## Chaetomium thermophilum CTHT_0026110 – 60S ribosomal protein L43-like protein

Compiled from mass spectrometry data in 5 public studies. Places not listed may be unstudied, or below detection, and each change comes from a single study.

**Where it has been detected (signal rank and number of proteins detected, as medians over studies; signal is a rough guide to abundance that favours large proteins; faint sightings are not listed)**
* cultured cells | #170 of 5000 (1 study)
* mycelium | #1400 of 3700 (1 study)

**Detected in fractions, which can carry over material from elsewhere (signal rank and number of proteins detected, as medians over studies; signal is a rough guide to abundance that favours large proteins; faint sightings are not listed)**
* cultured cells, high-molecular-weight SEC fractions | #160 of 3000 (1 study)

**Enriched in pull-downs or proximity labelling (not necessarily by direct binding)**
* Naa15 pull-down vs untagged wild-type control — IgG-Sepharose TAP pull-outs from mycelium of Chaetomium thermophilum — 3.1× (n=3)
* SND3-TwinStrep/CCDC47-FLAG pull-down vs wild-type control pull-down — anti-FLAG pull-downs from Chaetomium thermophilum membranes — 2.6× (n=4)
* SND3-TwinStrep/CCDC47-FLAG pull-down vs wild-type control pull-down, both in the ribosome-pellet fraction — ribosome-pellet fraction of anti-FLAG pull-downs from Chaetomium thermophilum membranes — 7.7× (n=4)